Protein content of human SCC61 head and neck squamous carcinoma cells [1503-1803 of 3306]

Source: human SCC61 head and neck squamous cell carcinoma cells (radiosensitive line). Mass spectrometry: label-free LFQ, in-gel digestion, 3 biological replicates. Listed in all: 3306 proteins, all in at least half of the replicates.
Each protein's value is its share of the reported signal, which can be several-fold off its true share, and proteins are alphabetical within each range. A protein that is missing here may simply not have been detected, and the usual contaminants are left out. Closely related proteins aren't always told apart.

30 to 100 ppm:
- AAK1 [Q2M2I8]
- AASDHPPT [Q9NRN7]
- ABHD11 [Q8NFV4]
- ACADM [B7Z9I1]
- ACBD3 [Q9H3P7]
- ACOT13 [Q9NPJ3]
- ACSL4 [O60488]
- ACTN2 [P35609]
- ADH5 [P11766]
- AK3 [Q9UIJ7]
- AKAP12 [Q02952]
- AKT1S1 [Q96B36]
- ALDH7A1 [P49419]
- ALDH9A1 [P49189]
- ANKHD1 [Q8IWZ3]
- AP3M1 [Q9Y2T2]
- AP3S1 [Q92572]
- ARF1 [P84077]
- ARF6 [P62330]
- ARHGEF1 [M0QZR4]
- ARL1 [P40616]
- ARPC5 [O15511]
- ASCC2 [Q9H1I8]
- ATP5IF1 [Q9UII2]
- ATP5PD [O75947]
- ATP6V1D [G3V2S6]
- ATPAF1 [Q5TC12]
- ATXN10 [Q9UBB4]
- AUP1 [Q9Y679]
- BAG2 [O95816]
- BPNT2 [Q9NX62]
- BRI3BP [Q8WY22]
- BRIX1 [Q8TDN6]
- C2orf49 [Q9BVC5]
- CA2 [P00918]
- CARMIL1 [Q5VZK9]
- CBFB [Q13951]
- CBX5 [P45973]
- CCDC43 [I3L4C2]
- CCDC58 [C9JQ41]
- CCDC6 [Q16204]
- CCDC73 [Q6ZRK6]
- CDA [P32320]
- CDH2 [P19022]
- CDK11B [A0A0D9SEI3]
- CDK7 [D6REC6]
- CFAP20 [Q9Y6A4]
- CFL2 [Q9Y281]
- CGN [Q9P2M7]
- CHCHD2 [Q9Y6H1]
- CHMP6 [I3L4A1]
- CHTF18 [E7EXA6]
- CLNS1A [E9PMI6]
- CNPY2 [Q9Y2B0]
- COPS5 [Q92905]
- CORO1B [Q9BR76]
- CRYBG1 [Q9Y4K1]
- CSNK1E [P49674]
- CSTF2 [E7EWR4]
- CTBP2 [Q5SQP8]
- CUL1 [A0A0C4DGX4]
- CYB5R1 [Q9UHQ9]
- CZIB [Q9NWV4]
- DARS2 [Q6PI48]
- DCTPP1 [Q9H773]
- DHRS7 [A0A087X0Z7]
- DHX29 [A0A087WYN9]
- DHX30 [H7BXY3]
- DHX36 [Q9H2U1]
- DNAJA3 [Q96EY1]
- DNAJB12 [J3KPS0]
- DNAJC2 [Q99543]
- DOHH [Q9BU89]
- EBNA1BP2 [H7C2Q8]
- EEF1E1 [O43324]
- EHD2 [Q9NZN4]
- EIF2B4 [A0A087WTA5]
- EMC1 [Q8N766]
- EMC8 [O43402]
- EML4 [B5MBZ0]
- ERBIN [Q96RT1]
- ERGIC1 [Q969X5]
- ERH [P84090]
- ERLIN1 [O75477]
- ESF1 [Q9H501]
- ETHE1 [O95571]
- EXOSC6 [Q5RKV6]
- FAHD1 [Q6P587]
- FAM98A [Q8NCA5]
- FBLIM1 [Q8WUP2]
- FBXL18 [Q96ME1]
- FGD3 [Q5JSP0]
- FKBP15 [A0A0A0MT60]
- FKBP2 [P26885]
- FTH1 [P02794]
- FXR2 [P51116]
- FXYD3 [Q14802]
- GALK1 [P51570]
- GALNT3 [Q14435]
- GBAS [F8WBI5]
- GEMIN5 [Q8TEQ6]
- GFM1 [Q96RP9]
- GLUL [P15104]
- GMPPB [Q9Y5P6]
- GNB1 [P62873]
- GNG12 [Q9UBI6]
- GNL2 [Q13823]
- GNL3 [Q9BVP2]
- GOLGA4 [H0Y6I0]
- GOLIM4 [O00461]
- GOLPH3 [Q9H4A6]
- GORASP2 [Q9H8Y8]
- GPX4 [K7ERP4]
- HCFC1 [A6NEM2]
- HEBP2 [Q9Y5Z4]
- HECTD1 [A0A087X2H1]
- HEXB [P07686]
- HIBADH [P31937]
- HIBCH [Q6NVY1]
- HM13 [Q8TCT9]
- HMBS [F5H345]
- HNRNPH2 [P55795]
- HSPA4L [O95757]
- HSPB8 [Q9UJY1]
- HTRA2 [O43464]
- ICAM1 [P05362]
- IDH3G [P51553]
- IFT25 [Q9Y547]
- IGF2BP1 [Q9NZI8]
- IRF2BP2 [Q7Z5L9]
- KDM1A [O60341]
- KIF3B [O15066]
- KIFBP [Q96EK5]
- LAMP1 [P11279]
- LANCL1 [O43813]
- LARP4 [Q71RC2]
- LARP7 [Q4G0J3]
- LIG1 [P18858]
- LSM6 [P62312]
- LYPLA2 [O95372]
- M0QYT0
- MAP2K4 [P45985]
- MAPK14 [Q16539]
- MBOAT7 [Q96N66]
- MDN1 [Q9NU22]
- ME1 [P48163]
- MEAK7 [Q6P9B6]
- MECP2 [A0A087WXF0]
- METTL2B [Q6P1Q9]
- MICALL1 [Q8N3F8]
- MMAB [Q96EY8]
- MOGS [Q13724]
- MPZL1 [O95297]
- MRPL1 [Q9BYD6]
- MRPS16 [Q9Y3D3]
- MRPS18B [Q9Y676]
- MRPS2 [Q9Y399]
- MRPS23 [Q9Y3D9]
- MRPS26 [Q9BYN8]
- MRPS5 [P82675]
- MT-CO2 [P00403]
- MTA2 [O94776]
- MTHFD1L [A0A087WVM4]
- MTPN [P58546]
- NAA25 [Q14CX7]
- NADK2 [Q4G0N4]
- NAT10 [Q9H0A0]
- NCAPG [Q9BPX3]
- NCAPH [E9PHA2]
- NCK1 [H7C5C7]
- NCLN [K7EMW4]
- NDUFA4 [O00483]
- NFS1 [Q9Y697]
- NFXL1 [Q6ZNB6]
- NHP2L1 [B1AHD1]
- NIPSNAP1 [Q9BPW8]
- NOP56 [O00567]
- NOSIP [Q9Y314]
- NRBP1 [Q9UHY1]
- NT5E [P21589]
- NUDCD1 [Q96RS6]
- NUP37 [Q8NFH4]
- NUTF2 [P61970]
- OGT [O15294]
- OPA1 [O60313]
- PALM2AKAP2 [Q9Y2D5]
- PAPSS1 [O43252]
- PARVA [J3KNQ4]
- PCDH1 [Q08174]
- PDE12 [F6T1Q0]
- PDHB [P11177]
- PDS5A [Q29RF7]
- PEPD [P12955]
- PFDN1 [E5RGS4]
- PGP [A6NDG6]
- PHPT1 [Q9NRX4]
- PIK3R2 [O00459]
- PIR [O00625]
- PITPNA [F5GWE5]
- PKP2 [Q99959]
- PLOD1 [Q02809]
- PLS1 [Q14651]
- PLXNB2 [O15031]
- PMM2 [H3BPH4]
- POR [P16435]
- PPP1CC [F8W0W8]
- PPP4R3A [Q6IN85]
- PPP6C [O00743]
- PQBP1 [O60828]
- PRKACA [P17612]
- PRKAR2A [P13861]
- PRPF4 [O43172]
- PRPSAP1 [Q14558]
- PRPSAP2 [O60256]
- PSAP [C9JIZ6]
- PSPC1 [Q8WXF1]
- PTGES3L-AARSD1 [C9J5N1]
- PTGFRN [Q9P2B2]
- PUS1 [F5H1S9]
- PYCR1 [P32322]
- RAB11FIP1 [Q6WKZ4]
- RAB1B [Q9H0U4]
- RAB27B [O00194]
- RAD50 [Q92878]
- RAP1GDS1 [P52306]
- RCC1 [P18754]
- REPS1 [E9PMG1]
- RHOG [P84095]
- RNASEH2A [O75792]
- RNF20 [Q5VTR2]
- ROCK2 [E9PF63]
- RPA3 [P35244]
- RPAP3 [Q9H6T3]
- RPL37 [D6RG19]
- RSL1D1 [O76021]
- SCAMP2 [O15127]
- SCRIB [A0A0G2JNZ2]
- SDC1 [P18827]
- SDF2 [Q99470]
- SEC11A [P67812]
- SEC23A [F5H365]
- SEC24A [O95486]
- SELENOS [Q9BQE4]
- SERPINB8 [P50452]
- SETD3 [Q86TU7]
- SF3A2 [Q15428]
- SF3B4 [Q15427]
- SH3GLB1 [A0A087WW40]
- SH3GLB2 [B7ZC38]
- SKIC8 [Q9GZS3]
- SLC16A1 [P53985]
- SLC1A3 [A0A087X0U3]
- SLC25A24 [Q6NUK1]
- SNAP29 [O95721]
- SNX12 [A0A087X0R6]
- SOD2 [A0A0C4DFU1]
- SPCS3 [P61009]
- SRA1 [Q9HD15]
- SRSF4 [Q08170]
- STIM1 [G0XQ39]
- STT3A [P46977]
- STX12 [B1AJQ6]
- SURF2 [Q15527]
- SYTL2 [Q9HCH5]
- TAF15 [A0A075B7D9]
- TAOK3 [Q9H2K8]
- TBCC [Q15814]
- TCERG1 [O14776]
- TELO2 [Q9Y4R8]
- TIGAR [Q9NQ88]
- TMED2 [E7EQ72]
- TMEM199 [J3KS81]
- TMEM245 [Q9H330]
- TNFAIP8 [D6RCM8]
- TOR1AIP1 [J3KN66]
- TPD52L1 [E9PPQ1]
- TPP2 [P29144]
- TRIM38 [O00635]
- TRIP6 [Q15654]
- TSFM [P43897]
- TSSC4 [C9JJV1]
- TTN [Q8WZ42]
- TUBB2B [Q9BVA1]
- TUBGCP3 [Q96CW5]
- TXNDC12 [O95881]
- UACA [H0YNH8]
- UBA5 [E7EWE1]
- UBE2T [Q9NPD8]
- UCHL5 [Q5LJA5]
- UCK2 [Q9BZX2]
- UROD [P06132]
- USP14 [P54578]
- USP15 [Q9Y4E8]
- USP39 [A0A087X1B2]
- USP48 [Q86UV5]
- VPS4B [O75351]
- XAB2 [Q9HCS7]
- XPO7 [E7ESC6]
- YAP1 [P46937]
- ZFPL1 [O95159]
- ZNF8 [B7Z7F3]